**Chaperonin CPN60-2, mitochondrial (LOC101263320) in Solanum lycopersicum [A0A3Q7HGC8]**

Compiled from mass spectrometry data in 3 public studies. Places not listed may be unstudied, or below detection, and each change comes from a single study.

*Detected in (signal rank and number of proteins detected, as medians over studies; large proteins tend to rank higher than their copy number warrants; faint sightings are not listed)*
- stamen | #46 of 2100 (1 study)
- leaf | #300 of 2100 (1 study)

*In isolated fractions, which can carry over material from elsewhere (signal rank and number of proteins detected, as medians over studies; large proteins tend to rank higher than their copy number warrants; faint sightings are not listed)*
- phloem exudate | #150 of 1900 (1 study)